## FITM2 Acyl-coenzyme A diphosphatase FITM2, Homo sapiens

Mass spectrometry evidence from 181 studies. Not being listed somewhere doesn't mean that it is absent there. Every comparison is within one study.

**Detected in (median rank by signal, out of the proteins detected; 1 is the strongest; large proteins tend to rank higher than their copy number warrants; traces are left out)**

• right atrial appendage  rank 730 of 3900 (1 study)
• heart  rank 790 of 4300 (2 studies, 540 to 1000)
• interventricular septum  rank 1200 of 5400 (1 study)
• heart left ventricle  rank 1100 of 4300 (4 studies, 940 to 3100)
• left ventricle  rank 1300 of 5300 (4 studies, 690 to 1600)
• left ventricle myocardium  rank 1000 of 2700 (2 studies, 920 to 1200)
• myocardium  rank 1200 of 2800 (1 study)
• Flp-In T-REx 293 cells  rank 2100 of 8300 (1 study)
• anterior lens capsule  rank 2000 of 5500 (1 study)
• right ventricle myocardium  rank 1400 of 2600 (1 study)
• HepG2 cells  rank 2500 of 7400 (14 studies, middle half 1400 to 3600)
• soleus muscle  rank 1900 of 3600 (1 study)
• Hs 578T cells  rank 2400 of 5800 (1 study)
• HepaRG cells  rank 1500 of 2400 (1 study)
• liver  rank 2700 of 7000 (3 studies, 2200 to 4400)
• thoracic aorta  rank 2700 of 6800 (1 study)
• dermal fibroblasts  rank 2600 of 6100 (4 studies, 1900 to 3900)
• gingival fibroblasts (Homo sapiens with Human alphaherpesvirus 1)  rank 2400 of 5200 (1 study)
• jejunal enterocytes  rank 2700 of 6200 (1 study)
• PC-3 cells  rank 2800 of 6900 (3 studies, 2700 to 3100)
• pancreatic tumor  rank 3000 of 7600 (1 study)
• iPSC-derived endothelial cells  rank 2900 of 6700 (1 study)
• SW1463 cells  rank 3300 of 8600 (1 study)
• exocrine pancreas  rank 2700 of 5800 (2 studies, 1500 to 4000)
• LS174T cells  rank 2800 of 6000 (1 study)
• NCI-H660 cells  rank 3600 of 9500 (1 study)
• iPSC-derived midbrain dopaminergic neurons  rank 3100 of 6800 (2 studies, 2200 to 4000)
• patient-derived tumoroids  rank 3100 of 6600 (1 study)
• MIA PaCa-2 cells  rank 3200 of 6900 (4 studies, 2800 to 4800)
• liver metastasis  rank 3300 of 7000 (1 study)
• liver sinusoidal endothelial cells  rank 3200 of 6800 (1 study)
• hepatocytes  rank 2800 of 5100 (1 study)
• LNCaP cells  rank 3300 of 6600 (3 studies, 3200 to 3400)
• cardiac endothelial cells  rank 3700 of 8400 (1 study)
• H441 cells  rank 3500 of 7600 (1 study)
• SiHa cells (Homo sapiens with Human papillomavirus type 16)  rank 2600 of 3900 (1 study)
• iPSC-derived neurons  rank 3700 of 8200 (2 studies, 3300 to 4200)
• blood outgrowth endothelial cells  rank 3800 of 8300 (1 study)
• Calu-3 cells  rank 3600 of 7400 (2 studies, 3500 to 3600)
• granulosa cells  rank 3200 of 5700 (1 study)
• articular chondrocytes  rank 3600 of 7200 (1 study)
• cholangiocytes  rank 3700 of 7500 (1 study)
• A375R cells  rank 3200 of 5600 (1 study)
• sperm  rank 3500 of 6800 (2 studies, 3300 to 3800)
• liver endothelial cells  rank 4000 of 8400 (1 study)
• HEK293T cells  rank 4100 of 9000 (4 studies, 3300 to 4800)
• Calu-3 cells (Homo sapiens with Severe acute respiratory syndrome coronavirus 2)  rank 3800 of 7500 (2 studies, 3700 to 3800)
• U2OS cells  rank 3900 of 8000 (5 studies, 2900 to 4600)
• A549 cells (Homo sapiens with Human adenovirus C serotype 5)  rank 3300 of 5600 (1 study)
• A549 cells  rank 4000 of 8000 (6 studies, 2800 to 4900)
• HT-29 cells  rank 4200 of 9100 (3 studies, 2300 to 5500)
• adrenal gland  rank 3700 of 6900 (2 studies, 3400 to 4100)
• breast  rank 3800 of 7300 (1 study)
• HMC3 cells  rank 4100 of 8100 (2 studies, 3700 to 4400)
• 22Rv1 cells  rank 3500 of 6000 (3 studies, 2800 to 3900)
• jejunal enteroids  rank 3800 of 6700 (1 study)
• glioma stem cells  rank 4300 of 8500 (2 studies, 4100 to 4400)
• HUVEC  rank 4300 of 8500 (3 studies, 4100 to 4600)
• PANC-1 cells  rank 4300 of 8600 (1 study)
• lung tumor  rank 3800 of 6600 (2 studies, 3100 to 4500)
• LGG275 astrocytoma cells  rank 3400 of 5300 (1 study)
• MDA-MB-231 cells  rank 4600 of 9300 (5 studies, 1900 to 6500)
• endothelial colony forming cells  rank 4300 of 8300 (1 study)
• lung endothelial cells  rank 4400 of 8500 (1 study)
• Caco-2 cells (Homo sapiens with Severe acute respiratory syndrome coronavirus 2)  rank 4100 of 7400 (1 study)
• Caco-2 cells  rank 3800 of 6300 (2 studies, 3600 to 4100)
• aortic endothelial cells  rank 4500 of 8600 (1 study)
• OPM-2 cells  rank 4300 of 8100 (1 study)
• brain endothelial cells  rank 4500 of 8500 (1 study)
• A549 cells (Homo sapiens with Influenza B virus)  rank 3600 of 5300 (1 study)
• iPSC-derived astrocytes  rank 4100 of 6900 (2 studies, 3800 to 4300)
• kidney endothelial cells  rank 4500 of 8500 (1 study)
• PSN1 cells  rank 4700 of 8900 (1 study)
• T-REx-293 cells  rank 4700 of 8900 (1 study)
• melanoma cells  rank 4300 of 7400 (1 study)
• MCF-7 cells  rank 4400 of 7400 (5 studies, 1900 to 5200)
• LX-2 cells  rank 4300 of 7300 (2 studies, 4000 to 4600)
• pericytes  rank 4100 of 6500 (1 study)
• hepatic stellate cells  rank 4100 of 6400 (1 study)
• pancreatic islets  rank 4200 of 6900 (1 study)
• A375 cells  rank 3900 of 5800 (3 studies, 3400 to 5400)
• Huh7 cells (Homo sapiens with Severe acute respiratory syndrome coronavirus 2)  rank 4500 of 7600 (1 study)
• SK-N-BE(2) cells  rank 4500 of 7600 (1 study)
• WM239A cells  rank 4400 of 7200 (1 study)
• MCF10A cells  rank 4800 of 8300 (2 studies, 4700 to 4800)
• iPSC-derived cardiomyocytes  rank 4200 of 6500 (3 studies, 1700 to 7600)
• HEK293 cells  rank 4600 of 7600 (12 studies, middle half 4200 to 5100)
• NCI-H2030 cells  rank 4100 of 6200 (1 study)
• SNU-C5 cells (Homo sapiens with Escherichia coli)  rank 5200 of 9100 (1 study)
• LM2 cells  rank 4700 of 7400 (1 study)
• SNU-C5 cells  rank 4900 of 8000 (1 study)
• Huh7 cells  rank 4900 of 7900 (6 studies, 3200 to 6700)
• 293T cells  rank 4800 of 7600 (1 study)
• LP-1 cells  rank 4900 of 8100 (1 study)
• SK-MEL-2 cells  rank 4400 of 6600 (1 study)
• 293T cells (Homo sapiens with Severe acute respiratory syndrome coronavirus 2)  rank 4800 of 7600 (1 study)
• ovarian tumor  rank 5300 of 8900 (1 study)
• iPSC-derived macrophages  rank 5400 of 9100 (1 study)
• 1321N1 cells  rank 5900 of 11000 (1 study)
• BE(2)-C cells  rank 4900 of 7400 (1 study)
• gastric cancer cell lines  rank 5000 of 7500 (1 study)
• colorectal tumor  rank 5700 of 10000 (1 study)
• Huh7 cells (Homo sapiens with MERS coronavirus)  rank 4800 of 6900 (1 study)
• iPSC-derived dopaminergic neurons  rank 5400 of 8800 (1 study)
• DLD-1 cells  rank 5600 of 9300 (2 studies, 5100 to 6100)
• HT-1080 cells  rank 5400 of 8500 (2 studies, 5300 to 5400)
• cultured breast cell line  rank 4800 of 6900 (1 study)
• microglia  rank 5000 of 7200 (1 study)
• Jurkat cells  rank 5400 of 8300 (2 studies, 4600 to 6100)
• SK-MEL-28 cells  rank 6200 of 11000 (1 study)
• LS180 cells  rank 6300 of 11000 (1 study)
• MEL202 R625G-DEG cells  rank 5400 of 7900 (1 study)
• HEK293 Flp-In cells  rank 5700 of 8400 (1 study)
• head and neck squamous cell carcinoma tumor  rank 6200 of 9200 (1 study)
• MDA-MB-468 cells  rank 6800 of 11000 (1 study)

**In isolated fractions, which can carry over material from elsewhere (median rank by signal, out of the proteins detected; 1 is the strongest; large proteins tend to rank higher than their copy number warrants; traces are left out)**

• glioblastoma cells, mitochondria-associated membranes  rank 2200 of 7500 (1 study)

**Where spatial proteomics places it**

• endoplasmic reticulum  Flp-In 293 cells, HEK293 cells

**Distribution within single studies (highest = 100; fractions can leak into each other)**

• central nervous system cancer cell lines 100, thyroid cancer cells 83, skin cancer cell lines 67, biliary tract cancer cell lines 64, down to haematopoietic and lymphoid cancer cell lines 19
• HCC1569 cells 100, LCC2 cells 72, MCF7 cells 60, SK-BR-3 cells 58, down to HCC1187 cells 36
• HCC1419 cells 100, BT-20 cells 87, HCC38 cells 73, MCF7 cells 50, down to CAL-51 cells 31
• SK-MEL-3 cells 100, SK-MEL-1 cells 98, RPMI-7951 cells 86, G-361 cells 66, down to A375 cells 29
• NALM-6 cells 100, TALL-104 cells 89, 697 cells 87, COG-LL-394h cells 78, down to PEER cells 29
• iPSC-derived endothelial cells 100, HUVEC 86, induced pluripotent stem cells 14
• HLF cells 100, HepG2 cells 97, HLE cells 82, SNU-387 cells 78, down to Hep3B cells 3
• HLF cells 100, HepG2 cells 98, HLE cells 83, SNU-387 cells 77, down to Hep3B cells 3
• GIN31 cells membranes 100, GIN8 cells membranes 74, GIN28 cells membranes 40, astrocytes membranes 35
• fractions of MDA-MB-231 cells: motile vesicles 100, blebbisomes 89, large extracellular vesicles 81, small extracellular vesicles 10

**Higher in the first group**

• cultured human cells (FamC set); Torin plus ATR inhibitor vs Torin alone: 1.5x (n=4)
• human neocortex-derived neuroepithelial stem cell cultures; 60 days of differentiation vs undifferentiated stem cells: 3x (n=3)
• human neocortex-derived neuroepithelial stem cell cultures; 120 days of differentiation vs undifferentiated stem cells: 1.6x (n=2)
• adipocytes differentiated in culture from stromal vascular fraction cells of human subcutaneous adipose tissue; rosiglitazone vs solvent control: 6.9x (n=7)
• patient-derived GNS166 glioma stem cells cultured as adherent neural stem cell cultures; 5 µM FRB44 vs untreated: 1.7x (n=4)
• patient-derived GNS166 glioma stem cells cultured as adherent neural stem cell cultures; 5 µM FRB56 vs untreated: 1.9x (n=4)
• human HMC3 microglial cells; narciclasine (24 h) vs DMSO: 2.4x (n=3)
• human HMC3 microglial cells; Torin2 (24 h) vs DMSO: 2.8x (n=3)
• NP-40-soluble fraction of human IMR90 lung fibroblasts; replicative senescent vs proliferative, both ATP-supplemented: 1.7x (n=4)
• proliferative early-passage human IMR90 lung fibroblasts; Inflachromene (5 days) vs untreated: 1.7x (n=3)
• human hiPSC-derived Ngn2-induced neurons vs human hiPSCs; Ngn2-induced neurons (18 days) vs hiPSCs: 5.6x (n=2)
• human iPSC-derived endothelial cells vs human induced pluripotent stem cells; iPSC-derived endothelial cells (day 21) vs undifferentiated iPSCs: 7.6x (n=3)
• human KOLF2.1J iPSCs differentiated into neurons in culture; day 3 of neuronal differentiation vs undifferentiated iPSCs: 5.1x (n=5)
• human KOLF2.1J iPSCs differentiated into neurons in culture; day 7 of neuronal differentiation vs undifferentiated iPSCs: 12x (n=5)
• human KOLF2.1J iPSCs differentiated into neurons in culture; day 10 of neuronal differentiation vs undifferentiated iPSCs: 9.1x (n=5)
• human KOLF2.1J iPSCs differentiated into neurons in culture; day 14 of neuronal differentiation vs undifferentiated iPSCs: 8.9x (n=5); this study has 2 more such comparisons
• human Ff-I01 iPSCs differentiated into hepatocyte-like cells in 2D culture; day 21 of differentiation vs day 0 iPSCs: 3.7x (n=3)
• human jejunal enteroids derived from adult stem cells; apical-out suspension culture vs Matrigel culture, both in differentiation medium for 6 days: 1.7x (n=4)
• human ReNcell neural stem cells differentiated into neurons; day 8 vs day 0 of neuronal induction, 2D culture: 1.6x (n=2)
• human ReNcell neural stem cells differentiated into neurons; day 18 vs day 0 of neuronal induction, 2D culture: 2x (n=2)
• human ReNcell neural stem cells differentiated into neurons; day 8 vs day 0 of neuronal induction, 3D culture: 1.5x (n=2)
• human ReNcell neural stem cells differentiated into neurons; day 18 vs day 0 of neuronal induction, 3D culture: 1.6x (n=2)
• in vitro differentiated human SGBS adipocytes; 10 µM TCBPS vs DMSO (8 days): 1.5x (n=4)
• human UM-Chor1 chordoma cells expressing Cas9; TBXT-inhibiting DARPin D4 vs control DARPin E3_5, both with non-targeting sgRNA: 1.9x (n=3)
• human UM-Chor1 chordoma cells expressing Cas9; TBXT-inhibiting DARPin D4 vs control DARPin E3_5, both with IGFBP3 knockout: 1.5x (n=3)
• human VCaP prostate cancer cells after 2 days in hormone-deprived medium; 1 nM R1881 for 28 h vs DMSO: 1.6x (n=3)

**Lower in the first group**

• primary human brain astrocytes cultured from healthy cortical tissue; SARS-CoV-2 infection vs mock: 1.8x (n=3)
• primary human brain astrocytes cultured from healthy cortical tissue; HIV-1 and SARS-CoV-2 co-infection vs mock: 2x (n=3)
• surgically resected breast tissue from patients with triple-negative breast cancer; triple-negative breast tumor vs matched adjacent non-tumor tissue: 1.5x (n=9)
• cultured human cells (FamC set); Torin vs DMSO: 1.6x (n=4)
• human HEK293 cells; COX6B1 knockout vs wild type: 1.9x (n=3)
• human HEK293 cells; ATP5F1B knockout vs wild type: 1.5x (n=3)
• human induced pluripotent stem cells 201B7 vs human dermal fibroblasts HDF1388 in culture; iPSC 201B7 vs parental dermal fibroblasts: 11x (n=3)
• early-stage non-small cell lung cancer tumours; squamous cell carcinoma vs adenocarcinoma: 1.3x (n=32)
• human PC3 cells; compound T (48 h) vs DMSO: quantified only in PC3 DMSO (n=3)
• in vitro differentiated human SGBS adipocytes; 10 µM TBBPA vs DMSO (8 days): 2.7x (n=4)
• human SK-MEL-2 melanoma cells; CDS2 knockout vs control sgRNA: 1.9x (n=4)

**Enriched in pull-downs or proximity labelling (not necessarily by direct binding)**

• streptavidin pull-downs from human HEK293 Flp-In cells expressing doxycycline-induced TurboID-NUDT5, grown with adenosine and biotin vs streptavidin pull-downs from human HEK293 Flp-In cells expressing doxycycline-induced TurboID-GFP, grown with adenosine and biotin; TurboID-NUDT5 vs TurboID-GFP: 2x (n=3)
• anti-GFP pull-downs from human MCF-7 cells overexpressing GFP-tagged proteins vs anti-GFP pull-downs from human MCF-7 cells overexpressing GFP; GFP-TSPN6 pull-down vs GFP alone: 7.7x (n=4)
• probe-labelled, click-enriched proteins from human PANC-1 cells overexpressing ZDHHC20; ZDHHC20(Y181G) vs wild-type ZDHHC20, both labelled with 18-Bz probe: quantified only in Y181G mutant (n=4)

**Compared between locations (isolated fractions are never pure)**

• extracellular vesicles isolated by density gradient from postmortem brain tissue of individuals with Alzheimer's disease; density fraction 4 (endo-lysosomal-enriched EVs) vs fraction 1 (plasma membrane-enriched EVs): 3.5x higher (n=8)
• extracellular vesicles isolated by density gradient from postmortem brain tissue of individuals with Alzheimer's disease; density fraction 7 (mitochondria-enriched EVs) vs fraction 4 (endo-lysosomal-enriched EVs): 1.8x higher (n=8)
• Homo sapiens CD4+ T cells; membrane/organelle fraction vs cytosol, resting cells: 11x higher (n=3)
• Homo sapiens; HepG2 cells vs PH5CH hepatocytes: 5.6x higher (n=3)
• Homo sapiens; HLE cells vs PH5CH hepatocytes: 4.8x higher (n=3)
• Homo sapiens; HUVECs vs iPSCs: 6.2x higher (n=3)
• extracellular vesicles from human MDA-MB-231 breast cancer cells; MoVes vs small EVs: 11x higher (n=3)
• Homo sapiens; ductal organoids vs exocrine tissue: 3.2x lower (n=2)